**At5g58090 (Glucan endo-1,3-beta-glucosidase 6) in Arabidopsis thaliana**

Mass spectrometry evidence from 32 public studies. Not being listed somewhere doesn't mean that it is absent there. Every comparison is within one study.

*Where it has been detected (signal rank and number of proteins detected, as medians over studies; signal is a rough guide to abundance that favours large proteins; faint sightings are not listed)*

  dry seed: #710 of 2800 (1 study)
  seed: #1800 of 7800 (1 study)
  leaf epidermis: #1400 of 3700 (1 study)
  leaf epidermis (Arabidopsis thaliana with Fusarium graminearum): #1600 of 3600 (1 study)
  root: #2100 of 5700 (6 studies, 1400 to 3300)
  seedling: #2000 of 5000 (9 studies, middle half 1900 to 2500)
  leaf: #1700 of 3200 (6 studies, 1300 to 1900)
  shoot: #2400 of 6000 (3 studies, 1800 to 2500)
  rosette: #2000 of 3600 (2 studies, 1100 to 3000)
  whole plant: #2400 of 4800 (4 studies, 1200 to 3100)

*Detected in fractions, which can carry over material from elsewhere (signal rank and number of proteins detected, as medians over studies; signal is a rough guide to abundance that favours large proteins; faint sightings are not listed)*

  cultured cells, clathrin-coated vesicles: #150 of 3400 (1 study)
  leaf, apoplastic fluid: #280 of 1300 (1 study)
  root, plasma membrane: #620 of 4800 (1 study)
  leaf apoplast, apoplastic fluid (Arabidopsis thaliana with Albugo laibachii): #600 of 2000 (1 study)
  seed, polysomes: #1800 of 6400 (1 study)

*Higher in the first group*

  seeds of Arabidopsis thaliana accession Cvi-0 vs seeds of Arabidopsis thaliana accession Col-0; Cvi-0 vs Col-0, imbibed seeds, monosomal fraction: 2.1× (n=3)
  Arabidopsis thaliana Col-0 plants; nitrogen starvation vs control with nitrogen: 1.5× (n=4)
  Arabidopsis thaliana plants; nitrogen starvation vs control with nitrogen, in atg7 knockout: 2× (n=4)
  Arabidopsis thaliana plants; nitrogen starvation vs control with nitrogen, in atg8 nine-gene mutant: 2× (n=4)